## Xenopus tropicalis hspa4 (Heat shock 70 kDa protein 4)

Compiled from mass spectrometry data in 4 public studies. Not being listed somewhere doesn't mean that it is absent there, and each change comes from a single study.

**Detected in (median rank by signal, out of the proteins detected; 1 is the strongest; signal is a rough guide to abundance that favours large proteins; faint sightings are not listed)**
• embryo  no. 56 of 1900 (1 study)
• toe tip with claw  no. 110 of 2100 (1 study)
• toe tip  no. 170 of 2300 (1 study)
• back skin  no. 250 of 2100 (1 study)
• stratum corneum  no. 130 of 290 (1 study)

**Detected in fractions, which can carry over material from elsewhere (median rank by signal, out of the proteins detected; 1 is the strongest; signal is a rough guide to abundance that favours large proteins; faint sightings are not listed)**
• skin, stratum corneum  no. 150 of 1200 (1 study)

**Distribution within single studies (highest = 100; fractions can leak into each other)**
• toe tip with claw 100, toe tip 57, back skin 41

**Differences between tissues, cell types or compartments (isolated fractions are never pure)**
• clawed inner toe tips vs back skin [Xenopus tropicalis]: 2.2x higher (n=3)